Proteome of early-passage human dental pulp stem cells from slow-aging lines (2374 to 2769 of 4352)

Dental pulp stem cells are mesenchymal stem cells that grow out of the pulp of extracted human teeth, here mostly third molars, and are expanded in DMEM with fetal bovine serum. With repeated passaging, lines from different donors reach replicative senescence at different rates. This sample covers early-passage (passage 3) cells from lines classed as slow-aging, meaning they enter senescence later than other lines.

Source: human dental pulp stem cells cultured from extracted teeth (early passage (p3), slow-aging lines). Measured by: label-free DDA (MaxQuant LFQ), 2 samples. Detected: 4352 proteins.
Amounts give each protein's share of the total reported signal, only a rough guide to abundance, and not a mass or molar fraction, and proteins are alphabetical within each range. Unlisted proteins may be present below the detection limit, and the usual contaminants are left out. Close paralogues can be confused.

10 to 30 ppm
symbol	protein_id	protein
AAGAB	Q6PD74	Alpha- and gamma-adaptin-binding protein p34
AAMP	Q13685	Angio-associated migratory cell protein
ABI2	Q9NYB9	Abl interactor 2
ABR	Q12979	Active breakpoint cluster region-related protein
ABRAXAS2	Q15018	BRISC complex subunit Abraxas 2
ACACA	Q13085	Acetyl-CoA carboxylase 1
ACOT13	Q9NPJ3	Acyl-coenzyme A thioesterase 13
ACOX3	O15254	Peroxisomal acyl-coenzyme A oxidase 3
ACYP1	P07311	Acylphosphatase-1
ADAM9	Q13443	Disintegrin and metalloproteinase domain-containing protein 9
ADISSP	Q9GZN8	Adipose-secreted signaling protein
AGK	Q53H12	Acylglycerol kinase, mitochondrial
AKT1S1	Q96B36	Proline-rich AKT1 substrate 1
ALDH1L1	O75891	Cytosolic 10-formyltetrahydrofolate dehydrogenase
ANAPC7	Q9UJX3	Anaphase-promoting complex subunit 7
ANGPT1	Q15389	Angiopoietin-1
ANK1	P16157	Ankyrin-1
ANKHD1	Q8IWZ3	Ankyrin repeat and KH domain-containing protein 1
ANKRD28	O15084	Serine/threonine-protein phosphatase 6 regulatory ankyrin repeat subunit A
AP1S1	P61966	AP-1 complex subunit sigma-1A
APC	P25054	Adenomatous polyposis coli protein
ARAP1	Q96P48	Arf-GAP with Rho-GAP domain, ANK repeat and PH domain-containing protein 1
ARF5	P84085	ADP-ribosylation factor 5
ARHGAP18	Q8N392	Rho GTPase-activating protein 18
ARHGEF17	Q96PE2	Rho guanine nucleotide exchange factor 17
ARL2	P36404	ADP-ribosylation factor-like protein 2
ARMC9	Q7Z3E5	LisH domain-containing protein ARMC9
ARMCX2	Q7L311	Armadillo repeat-containing X-linked protein 2
ARMH3	Q5T2E6	Armadillo-like helical domain-containing protein 3
ASH2L	Q9UBL3	Set1/Ash2 histone methyltransferase complex subunit ASH2
ATG5	Q9H1Y0	Autophagy protein 5
ATP1B1	P05026	Sodium/potassium-transporting ATPase subunit beta-1
ATP5MK	Q96IX5	ATP synthase F(0) complex subunit k, mitochondrial
BABAM1	Q9NWV8	BRISC and BRCA1-A complex member 1
BABAM2	Q9NXR7	BRISC and BRCA1-A complex member 2
BAG4	O95429	BAG family molecular chaperone regulator 4
BCAT2	O15382	Branched-chain-amino-acid aminotransferase, mitochondrial
BIRC6	Q9NR09	Dual E2 ubiquitin-conjugating enzyme/E3 ubiquitin-protein ligase BIRC6
BLOC1S2	Q6QNY1	Biogenesis of lysosome-related organelles complex 1 subunit 2
BYSL	Q13895	Bystin
CALCOCO2	Q13137	Calcium-binding and coiled-coil domain-containing protein 2
CASP4	P49662	Caspase-4
CASP7	P55210	Caspase-7
CAVIN2	O95810	Caveolae-associated protein 2
CC2D1A	Q6P1N0	Coiled-coil and C2 domain-containing protein 1A
CCDC43	Q96MW1	Coiled-coil domain-containing protein 43
CCDC47	Q96A33	PAT complex subunit CCDC47
CCDC80	Q76M96	Coiled-coil domain-containing protein 80
CCN2	P29279	CCN family member 2
CCS	O14618	Copper chaperone for superoxide dismutase
CDC40	O60508	Pre-mRNA-processing factor 17
CDC42EP1	Q00587	Cdc42 effector protein 1
CDC42EP3	Q9UKI2	Cdc42 effector protein 3
CDK4	P11802	Cyclin-dependent kinase 4
CDK5RAP3	Q96JB5	CDK5 regulatory subunit-associated protein 3
CDKN2A	P42771	Cyclin-dependent kinase inhibitor 2A
CDKN2AIP	Q9NXV6	CDKN2A-interacting protein
CELF1	Q92879	CUGBP Elav-like family member 1
CENPF	P49454	Centromere protein F
CEP290	O15078	Centrosomal protein of 290 kDa
CHCHD3	Q9NX63	MICOS complex subunit MIC19
CHERP	Q8IWX8	Calcium homeostasis endoplasmic reticulum protein
CHID1	Q9BWS9	Chitinase domain-containing protein 1
CIMIP6	Q8N5S3	Ciliary microtubule inner protein 6
CLNS1A	P54105	Methylosome subunit pICln
CLPP	Q16740	ATP-dependent Clp protease proteolytic subunit, mitochondrial
CLPTM1	O96005	Putative lipid scramblase CLPTM1
CLUH	O75153	Clustered mitochondria protein homolog
COPZ2	Q9P299	Coatomer subunit zeta-2
CORO7	P57737	Coronin-7
CPSF3	Q9UKF6	Cleavage and polyadenylation specificity factor subunit 3
CRELD2	Q6UXH1	Protein disulfide isomerase CRELD2
CRYBG1	Q9Y4K1	Beta/gamma crystallin domain-containing protein 1
CSTF1	Q05048	Cleavage stimulation factor subunit 1
CSTF3	Q12996	Cleavage stimulation factor subunit 3
CTBP2	P56545	C-terminal-binding protein 2
CTIF	O43310	CBP80/20-dependent translation initiation factor
CYB5R1	Q9UHQ9	NADH-cytochrome b5 reductase 1
DARS2	Q6PI48	Aspartate--tRNA ligase, mitochondrial
DCAF7	P61962	DDB1- and CUL4-associated factor 7
DCTN6	O00399	Dynactin subunit 6
DCTPP1	Q9H773	dCTP pyrophosphatase 1
DCUN1D1	Q96GG9	DCN1-like protein 1
DDRGK1	Q96HY6	DDRGK domain-containing protein 1
DNMT1	P26358	DNA (cytosine-5)-methyltransferase 1
DPM1	O60762	Dolichol-phosphate mannosyltransferase subunit 1
DYNC2H1	Q8NCM8	Cytoplasmic dynein 2 heavy chain 1
ECI1	P42126	Enoyl-CoA delta isomerase 1, mitochondrial
EHHADH	Q08426	Peroxisomal bifunctional enzyme
EIF2AK4	Q9P2K8	eIF-2-alpha kinase GCN2
ELAC2	Q9BQ52	Zinc phosphodiesterase ELAC protein 2
ELP2	Q6IA86	Elongator complex protein 2
EMC2	Q15006	ER membrane protein complex subunit 2
EML3	Q32P44	Echinoderm microtubule-associated protein-like 3
ENY2	Q9NPA8	Transcription and mRNA export factor ENY2
EOGT	Q5NDL2	EGF domain-specific O-linked N-acetylglucosamine transferase
EPS8L2	Q9H6S3	Epidermal growth factor receptor kinase substrate 8-like protein 2
ERLEC1	Q96DZ1	Endoplasmic reticulum lectin 1
EXOC1	Q9NV70	Exocyst complex component 1
EXOC5	O00471	Exocyst complex component 5
EXOC6B	Q9Y2D4	Exocyst complex component 6B
EXOSC7	Q15024	Exosome complex component RRP42
FAM177A1	Q8N128	Protein FAM177A1
FAM98B	Q52LJ0	Protein FAM98B
FAP	Q12884	Prolyl endopeptidase FAP
FBLL1	A6NHQ2	RNA 2'-O-methyltransferase FBLL1
FBLN2	P98095	Fibulin-2
FBXL18	Q96ME1	F-box/LRR-repeat protein 18
FBXO22	Q8NEZ5	F-box only protein 22
FCHO2	Q0JRZ9	F-BAR domain only protein 2
FEZ2	Q9UHY8	Fasciculation and elongation protein zeta-2
FMN2	Q9NZ56	Formin-2
FNBP1	Q96RU3	Formin-binding protein 1
FNDC3B	Q53EP0	Fibronectin type III domain-containing protein 3B
FTH1	P02794	Ferritin heavy chain
FTO	Q9C0B1	Alpha-ketoglutarate-dependent dioxygenase FTO
FUCA1	P04066	Tissue alpha-L-fucosidase
GCSH	P23434	Glycine cleavage system H protein, mitochondrial
GEMIN5	Q8TEQ6	Gem-associated protein 5
GET4	Q7L5D6	Golgi to ER traffic protein 4 homolog
GFPT2	O94808	Glutamine--fructose-6-phosphate aminotransferase [isomerizing] 2
GNAQ	P50148	Guanine nucleotide-binding protein G(q) subunit alpha
GNE	Q9Y223	Bifunctional UDP-N-acetylglucosamine 2-epimerase/N-acetylmannosamine kinase
GOLGA1	Q92805	Golgin subfamily A member 1
GOLGA4	Q13439	Golgin subfamily A member 4
GOLGB1	Q14789	Golgin subfamily B member 1
GOLPH3	Q9H4A6	Golgi phosphoprotein 3
GTF2F2	P13984	General transcription factor IIF subunit 2
GYG1	P46976	Glycogenin-1
HAGH	Q16775	Hydroxyacylglutathione hydrolase, mitochondrial
HGF	P14210	Hepatocyte growth factor
HIBCH	Q6NVY1	3-hydroxyisobutyryl-CoA hydrolase, mitochondrial
HLA-C	P10321	HLA class I histocompatibility antigen, C alpha chain
HSD17B11	Q8NBQ5	Estradiol 17-beta-dehydrogenase 11
HSPA13	P48723	Heat shock 70 kDa protein 13
HSPA14	Q0VDF9	Heat shock 70 kDa protein 14
HTATSF1	O43719	17S U2 SnRNP complex component HTATSF1
HYCC1	Q9BYI3	Hyccin
IFIT1	P09914	Antiviral innate immune response effector IFIT1
IFT27	Q9BW83	Intraflagellar transport protein 27 homolog
IGFBP4	P22692	Insulin-like growth factor-binding protein 4
IK	Q13123	Protein Red
IMPDH1	P20839	Inosine-5'-monophosphate dehydrogenase 1
IRF2BP2	Q7Z5L9	Interferon regulatory factor 2-binding protein 2
IRS1	P35568	Insulin receptor substrate 1
ISCU	Q9H1K1	Iron-sulfur cluster assembly enzyme ISCU
ISOC1	Q96CN7	Isochorismatase domain-containing protein 1
ISOC2	Q96AB3	Isochorismatase domain-containing protein 2
ITPRID2	P28290	Protein ITPRID2
ITSN1	Q15811	Intersectin-1
IVD	P26440	Isovaleryl-CoA dehydrogenase, mitochondrial
KLC2	Q9H0B6	Kinesin light chain 2
LANCL2	Q9NS86	LanC-like protein 2
LARP4	Q71RC2	La-related protein 4
LEO1	Q8WVC0	RNA polymerase-associated protein LEO1
LIG1	P18858	DNA ligase 1
LIPA	P38571	Lysosomal acid lipase/cholesteryl ester hydrolase
LLGL1	Q15334	Lethal(2) giant larvae protein homolog 1
LMCD1	Q9NZU5	LIM and cysteine-rich domains protein 1
LMF2	Q9BU23	Lipase maturation factor 2
LRSAM1	Q6UWE0	E3 ubiquitin-protein ligase LRSAM1
LTBP2	Q14767	Latent-transforming growth factor beta-binding protein 2
LTN1	O94822	E3 ubiquitin-protein ligase listerin
LTV1	Q96GA3	Protein LTV1 homolog
LZIC	Q8WZA0	Protein LZIC
MAGIX	Q9H6Y5	PDZ domain-containing protein MAGIX
MALT1	Q9UDY8	Mucosa-associated lymphoid tissue lymphoma translocation protein 1
MAN2A1	Q16706	Alpha-mannosidase 2
MAN2B2	Q9Y2E5	Epididymis-specific alpha-mannosidase
MAP4K2	Q12851	Mitogen-activated protein kinase kinase kinase kinase 2
MAP4K4	O95819	Mitogen-activated protein kinase kinase kinase kinase 4
MAPRE2	Q15555	Microtubule-associated protein RP/EB family member 2
MCC	P23508	Colorectal mutant cancer protein
MCMBP	Q9BTE3	Mini-chromosome maintenance complex-binding protein
MICAL2	O94851	[F-actin]-monooxygenase MICAL2
MID1	O15344	E3 ubiquitin-protein ligase Midline-1
MKRN2	Q9H000	E3 ubiquitin-protein ligase makorin-2
MLEC	Q14165	Malectin
MOCS2	O96007	Molybdopterin synthase catalytic subunit
MOXD1	Q6UVY6	DBH-like monooxygenase protein 1
MRPL37	Q9BZE1	Large ribosomal subunit protein mL37
MRTFB	Q9ULH7	Myocardin-related transcription factor B
MRTO4	Q9UKD2	mRNA turnover protein 4 homolog
MSI2	Q96DH6	RNA-binding protein Musashi homolog 2
MSRA	Q9UJ68	Mitochondrial peptide methionine sulfoxide reductase
MTCL1	Q9Y4B5	Microtubule cross-linking factor 1
MXRA8	Q9BRK3	Matrix remodeling-associated protein 8
MYO1E	Q12965	Unconventional myosin-Ie
NAA25	Q14CX7	N-alpha-acetyltransferase 25, NatB auxiliary subunit
NCAPD2	Q15021	Condensin complex subunit 1
NDUFA8	P51970	NADH dehydrogenase [ubiquinone] 1 alpha subcomplex subunit 8
NDUFB9	Q9Y6M9	NADH dehydrogenase [ubiquinone] 1 beta subcomplex subunit 9
NDUFS4	O43181	NADH dehydrogenase [ubiquinone] iron-sulfur protein 4, mitochondrial
NDUFS8	O00217	NADH dehydrogenase [ubiquinone] iron-sulfur protein 8, mitochondrial
NELFB	Q8WX92	Negative elongation factor B
NEO1	Q92859	Neogenin
NEU1	Q99519	Sialidase-1
NFASC	O94856	Neurofascin
NFIX	Q14938	Nuclear factor 1 X-type
NFKB1	P19838	Nuclear factor NF-kappa-B p105 subunit
NFKB2	Q00653	Nuclear factor NF-kappa-B p100 subunit
NHERF1	O14745	Na(+)/H(+) exchange regulatory cofactor NHE-RF1
NHP2	Q9NX24	H/ACA ribonucleoprotein complex subunit 2
NIP7	Q9Y221	60S ribosome subunit biogenesis protein NIP7 homolog
NIPSNAP2	O75323	Protein NipSnap homolog 2
NMD3	Q96D46	60S ribosomal export protein NMD3
NMT2	O60551	Glycylpeptide N-tetradecanoyltransferase 2
NOP2	P46087	28S rRNA (cytosine(4447)-C(5))-methyltransferase
NPEPL1	Q8NDH3	Probable aminopeptidase NPEPL1
NPM3	O75607	Nucleoplasmin-3
NUBP1	P53384	Cytosolic Fe-S cluster assembly factor NUBP1
NUDT1	P36639	Oxidized purine nucleoside triphosphate hydrolase
NUP107	P57740	Nuclear pore complex protein Nup107
NUP35	Q8NFH5	Nucleoporin NUP35
NUP43	Q8NFH3	Nucleoporin Nup43
NUP50	Q9UKX7	Nuclear pore complex protein Nup50
NUP98	P52948	Nuclear pore complex protein Nup98-Nup96
OFD1	O75665	Centriole and centriolar satellite protein OFD1
PAAF1	Q9BRP4	Proteasomal ATPase-associated factor 1
PAPOLA	P51003	Poly(A) polymerase alpha
PARP14	Q460N5	Protein mono-ADP-ribosyltransferase PARP14
PATL1	Q86TB9	Protein PAT1 homolog 1
PAXX	Q9BUH6	Protein PAXX
PBXIP1	Q96AQ6	Pre-B-cell leukemia transcription factor-interacting protein 1
PCBD1	P61457	Pterin-4-alpha-carbinolamine dehydratase
PCID2	Q5JVF3	PCI domain-containing protein 2
PCNP	Q8WW12	PEST proteolytic signal-containing nuclear protein
PDE1C	Q14123	Dual specificity calcium/calmodulin-dependent 3',5'-cyclic nucleotide phosphodiesterase 1C
PDIA5	Q14554	Protein disulfide-isomerase A5
PDS5A	Q29RF7	Sister chromatid cohesion protein PDS5 homolog A
PDS5B	Q9NTI5	Sister chromatid cohesion protein PDS5 homolog B
PELP1	Q8IZL8	Proline-, glutamic acid- and leucine-rich protein 1
PES1	O00541	Pescadillo homolog
PHAX	Q9H814	Phosphorylated adapter RNA export protein
PHF5A	Q7RTV0	PHD finger-like domain-containing protein 5A
PIP4K2A	P48426	Phosphatidylinositol 5-phosphate 4-kinase type-2 alpha
PIP4K2C	Q8TBX8	Phosphatidylinositol 5-phosphate 4-kinase type-2 gamma
PITHD1	Q9GZP4	PITH domain-containing protein 1
PKN1	Q16512	Serine/threonine-protein kinase N1
PMM1	Q92871	Phosphomannomutase 1
PNPT1	Q8TCS8	Polyribonucleotide nucleotidyltransferase 1, mitochondrial
POLDIP3	Q9BY77	Polymerase delta-interacting protein 3
PPCS	Q9HAB8	Phosphopantothenate--cysteine ligase
PPFIA1	Q13136	Liprin-alpha-1
PPIF	P30405	Peptidyl-prolyl cis-trans isomerase F, mitochondrial
PPM1A	P35813	Protein phosphatase 1A
PPM1B	O75688	Protein phosphatase 1B
PQBP1	O60828	Polyglutamine-binding protein 1
PRCC	Q92733	Proline-rich protein PRCC
PRKCI	P41743	Protein kinase C iota type
PRNP	P04156	Major prion protein
PROCR	Q9UNN8	Endothelial protein C receptor
PRSS23	O95084	Serine protease 23
PSMB10	P40306	Proteasome subunit beta type-10
PSMG4	Q5JS54	Proteasome assembly chaperone 4
PTCH1	Q13635	Protein patched homolog 1
PTPN1	P18031	Tyrosine-protein phosphatase non-receptor type 1
PTPRS	Q13332	Receptor-type tyrosine-protein phosphatase S
PUDP	Q08623	Pseudouridine-5'-phosphatase
PUM1	Q14671	Pumilio homolog 1
RAB11FIP1	Q6WKZ4	Rab11 family-interacting protein 1
RAB34	Q9BZG1	Ras-related protein Rab-34
RAB35	Q15286	Ras-related protein Rab-35
RAB3D	O95716	Ras-related protein Rab-3D
RAB5A	P20339	Ras-related protein Rab-5A
RAB5B	P61020	Ras-related protein Rab-5B
RABEP2	Q9H5N1	Rab GTPase-binding effector protein 2
RABGEF1	Q9UJ41	Rab5 GDP/GTP exchange factor
RAE1	P78406	mRNA export factor RAE1
RAF1	P04049	RAF proto-oncogene serine/threonine-protein kinase
RALA	P11233	Ras-related protein Ral-A
RALB	P11234	Ras-related protein Ral-B
RASA3	Q14644	Ras GTPase-activating protein 3
RASSF2	P50749	Ras association domain-containing protein 2
RELCH	Q9P260	RAB11-binding protein RELCH
REPS1	Q96D71	RalBP1-associated Eps domain-containing protein 1
RER1	O15258	Protein RER1
RFLNB	Q8N5W9	Refilin-B
RGPD3/RGPD1/RGPD2/…	A6NKT7	RanBP2-like and GRIP domain-containing protein 3
RNASET2	O00584	Ribonuclease T2
RNF181	Q9P0P0	E3 ubiquitin-protein ligase RNF181
RPAP3	Q9H6T3	RNA polymerase II-associated protein 3
RPS27L	Q71UM5	Ribosomal protein eS27-like
RRAGC/RRAGD	Q9HB90	Ras-related GTP-binding protein C
S100A4	P26447	Protein S100-A4
SAMD9	Q5K651	Sterile alpha motif domain-containing protein 9
SCAF4	O95104	SR-related and CTD-associated factor 4
SCFD2	Q8WU76	Sec1 family domain-containing protein 2
SCIN	Q9Y6U3	Scinderin
SCOC	Q9UIL1	Short coiled-coil protein
SCYL2	Q6P3W7	SCY1-like protein 2
SEC61B	P60468	Protein transport protein Sec61 subunit beta
SEC63	Q9UGP8	Translocation protein SEC63 homolog
SEPTIN10	Q9P0V9	Septin-10
SEPTIN5	Q99719	Septin-5
SF3A2	Q15428	Splicing factor 3A subunit 2
SGCB	Q16585	Beta-sarcoglycan
SGCD	Q92629	Delta-sarcoglycan
SGTB	Q96EQ0	Small glutamine-rich tetratricopeptide repeat-containing protein beta
SH3D19	Q5HYK7	SH3 domain-containing protein 19
SHOC2	Q9UQ13	Leucine-rich repeat protein SHOC-2
SLAIN2	Q9P270	SLAIN motif-containing protein 2
SLC25A11	Q02978	Mitochondrial 2-oxoglutarate/malate carrier protein
SLFN5	Q08AF3	Schlafen family member 5
SLMAP	Q14BN4	Sarcolemmal membrane-associated protein
SLTM	Q9NWH9	SAFB-like transcription modulator
SMAD4	Q13485	Mothers against decapentaplegic homolog 4
SMAP1	Q8IYB5	Stromal membrane-associated protein 1
SMARCA5	O60264	SWI/SNF-related matrix-associated actin-dependent regulator of chromatin subfamily A member 5
SMARCB1	Q12824	SWI/SNF-related matrix-associated actin-dependent regulator of chromatin subfamily B member 1
SMARCD1	Q96GM5	SWI/SNF-related matrix-associated actin-dependent regulator of chromatin subfamily D member 1
SMC4	Q9NTJ3	Structural maintenance of chromosomes protein 4
SMCHD1	A6NHR9	Structural maintenance of chromosomes flexible hinge domain-containing protein 1
SMNDC1	O75940	Survival of motor neuron-related-splicing factor 30
SNRPB2	P08579	U2 small nuclear ribonucleoprotein B''
SNRPG/SNRPGP15	P62308	Small nuclear ribonucleoprotein G
SNX4	O95219	Sorting nexin-4
SNX8	Q9Y5X2	Sorting nexin-8
SOAT1	P35610	Sterol O-acyltransferase 1
SP100	P23497	Nuclear autoantigen Sp-100
SPCS3	P61009	Signal peptidase complex subunit 3
SPRYD4	Q8WW59	SPRY domain-containing protein 4
SRA1	Q9HD15	Steroid receptor RNA activator 1
SRP19	P09132	Signal recognition particle 19 kDa protein
SSNA1	O43805	Microtubule nucleation factor SSNA1
STAMBP	O95630	STAM-binding protein
STK3	Q13188	Serine/threonine-protein kinase 3
SUMF1	Q8NBK3	Formylglycine-generating enzyme
SUPT6H	Q7KZ85	Transcription elongation factor SPT6
TACC1	O75410	Transforming acidic coiled-coil-containing protein 1
TACO1	Q9BSH4	Translational activator of cytochrome c oxidase 1
TAF15	Q92804	TATA-binding protein-associated factor 2N
TAOK3	Q9H2K8	Serine/threonine-protein kinase TAO3
TBC1D10B	Q4KMP7	TBC1 domain family member 10B
TBC1D17	Q9HA65	TBC1 domain family member 17
TBC1D2	Q9BYX2	TBC1 domain family member 2A
TBC1D24	Q9ULP9	TBC1 domain family member 24
TCP11L1	Q9NUJ3	T-complex protein 11-like protein 1
TERF2IP	Q9NYB0	Telomeric repeat-binding factor 2-interacting protein 1
TFCP2	Q12800	Alpha-globin transcription factor CP2
TIMM8A	O60220	Mitochondrial import inner membrane translocase subunit Tim8 A
TMA16	Q96EY4	Translation machinery-associated protein 16
TMEM119	Q4V9L6	Transmembrane protein 119
TMEM87B	Q96K49	Transmembrane protein 87B
TMF1	P82094	TATA element modulatory factor
TMOD2	Q9NZR1	Tropomodulin-2
TMX1	Q9H3N1	Thioredoxin-related transmembrane protein 1
TNFRSF11B	O00300	Tumor necrosis factor receptor superfamily member 11B
TP53BP2	Q13625	Apoptosis-stimulating of p53 protein 2
TPD52L1	Q16890	Tumor protein D53
TPMT	P51580	Thiopurine S-methyltransferase
TRAM1	Q15629	Translocating chain-associated membrane protein 1
TRAPPC11	Q7Z392	Trafficking protein particle complex subunit 11
TRAPPC3	O43617	Trafficking protein particle complex subunit 3
TRIM26	Q12899	Tripartite motif-containing protein 26
TRIM32	Q13049	E3 ubiquitin-protein ligase TRIM32
TRIM4	Q9C037	E3 ubiquitin-protein ligase TRIM4
TRIP10	Q15642	Cdc42-interacting protein 4
TRIP12	Q14669	E3 ubiquitin-protein ligase TRIP12
TRIP4	Q15650	Activating signal cointegrator 1
TRNT1	Q96Q11	CCA tRNA nucleotidyltransferase 1, mitochondrial
TSC22D1	Q15714	TSC22 domain family protein 1
TSFM	P43897	Elongation factor Ts, mitochondrial
TSNAX	Q99598	Translin-associated protein X
TXNDC9	O14530	Thioredoxin domain-containing protein 9
TXNRD2	Q9NNW7	Thioredoxin reductase 2, mitochondrial
TYMP	P19971	Thymidine phosphorylase
UBE2A	P49459	Ubiquitin-conjugating enzyme E2 A
UBE2Z	Q9H832	Ubiquitin-conjugating enzyme E2 Z
UBFD1	O14562	Ubiquitin domain-containing protein UBFD1
UBR1	Q8IWV7	E3 ubiquitin-protein ligase UBR1
UBTF	P17480	Nucleolar transcription factor 1
UEVLD	Q8IX04	Ubiquitin-conjugating enzyme E2 variant 3
UFSP2	Q9NUQ7	Ufm1-specific protease 2
UNC119B	A6NIH7	Protein unc-119 homolog B
VPS18	Q9P253	Vacuolar protein sorting-associated protein 18 homolog
VPS26C	O14972	Vacuolar protein sorting-associated protein 26C
VPS28	Q9UK41	Vacuolar protein sorting-associated protein 28 homolog
VPS33A	Q96AX1	Vacuolar protein sorting-associated protein 33A
VPS37B	Q9H9H4	Vacuolar protein sorting-associated protein 37B
VPS50	Q96JG6	Syndetin
VPS51	Q9UID3	Vacuolar protein sorting-associated protein 51 homolog
WAPL	Q7Z5K2	Wings apart-like protein homolog
WASH3P/WASH2P/WASH6P/…	C4AMC7	Putative WAS protein family homolog 3
WDR12	Q9GZL7	Ribosome biogenesis protein WDR12
WDR18	Q9BV38	WD repeat-containing protein 18
WDR5	P61964	WD repeat-containing protein 5
WIPI1	Q5MNZ9	WD repeat domain phosphoinositide-interacting protein 1
WIPI2	Q9Y4P8	WD repeat domain phosphoinositide-interacting protein 2
WNK1	Q9H4A3	Serine/threonine-protein kinase WNK1
XIRP2	A4UGR9	Xin actin-binding repeat-containing protein 2
XPO5	Q9HAV4	Exportin-5
XRN1	Q8IZH2	5'-3' exoribonuclease 1
YTHDC2	Q9H6S0	3'-5' RNA helicase YTHDC2
ZC3H11A	O75152	Zinc finger CCCH domain-containing protein 11A
ZFYVE16	Q7Z3T8	Zinc finger FYVE domain-containing protein 16